**GRXC4 Glutaredoxin-C4 in Arabidopsis thaliana**

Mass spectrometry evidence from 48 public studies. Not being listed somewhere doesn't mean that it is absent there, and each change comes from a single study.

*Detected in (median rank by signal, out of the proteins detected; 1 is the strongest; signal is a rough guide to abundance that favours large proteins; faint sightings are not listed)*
whole plant [#1100 of 4900 (3 studies, 780 to 2300)]
cell suspension culture [#1100 of 4800 (1 study)]
rosette [#880 of 2500 (3 studies, 700 to 2200)]
shoot [#1300 of 4400 (3 studies, 910 to 2200)]
seedling [#1300 of 4600 (12 studies, middle half 580 to 1700)]
leaf [#920 of 2100 (9 studies, middle half 700 to 1100)]
root [#1700 of 6600 (5 studies, 560 to 3700)]
leaf epidermis [#1300 of 3700 (1 study)]
embryo [#950 of 1900 (1 study)]
leaf epidermis (Arabidopsis thaliana with Fusarium graminearum) [#1300 of 3600 (1 study)]
mature pollen [#1500 of 3700 (1 study)]
dry seed [#1400 of 2800 (1 study)]
seed [#2500 of 7800 (1 study)]
cultured cells [#1700 of 3500 (3 studies, 300 to 2100)]

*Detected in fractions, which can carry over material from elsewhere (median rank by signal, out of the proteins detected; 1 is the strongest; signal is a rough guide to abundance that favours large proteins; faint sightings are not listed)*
cell suspension culture, soluble fraction [#460 of 6000 (1 study)]
hypocotyl, cytosol [#630 of 2900 (1 study)]
seed, monosomes [#1700 of 6300 (1 study)]

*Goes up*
apoplastic fluid from leaves of Arabidopsis thaliana | Albugo candida Nc2 infection (10 days) vs uninfected | 4.9-fold (n=3)
apoplastic cell wall-associated proteins extracted with CaCl2 from rosettes of Arabidopsis thaliana accession N14 | cold acclimation vs non-acclimated | 1.7-fold (n=4)
rof1 rof2 double mutant Arabidopsis thaliana seedlings | heat acclimation (37 °C, 4.5 h) vs control 22 °C, rof1 rof2 double mutant | quantified only in double heat (n=3)
whole Arabidopsis thaliana plants | var1-1 mutant vs wild type, under cold stress at 12 °C | 1.9-fold (n=3)
Arabidopsis thaliana Col-0 plants | nitrogen starvation vs control with nitrogen | 1.5-fold (n=4)
Arabidopsis thaliana plants | nitrogen starvation vs control with nitrogen, in atg7 knockout | 1.8-fold (n=4)
Arabidopsis thaliana plants | nitrogen starvation vs control with nitrogen, in atg8 nine-gene mutant | 1.8-fold (n=4)

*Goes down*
leaves of 28-day-old Arabidopsis thaliana plants | pNHP2 line vs wild type | 3.8-fold (n=3)
whole seedlings of Arabidopsis thaliana Col-0 grown 3 days in the dark | 48 h white light vs 0 h (etiolated) | 1.7-fold (n=3)
whole seedlings of Arabidopsis thaliana Col-0 grown 3 days in the dark | 96 h white light vs 0 h (etiolated) | 1.7-fold (n=3)

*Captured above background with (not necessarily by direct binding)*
mRACE affinity purifications from seedlings of Arabidopsis thaliana | mRACE pull-down of MTF-labelled mitochondria vs wild-type negative control, seedlings | 9-fold (n=4)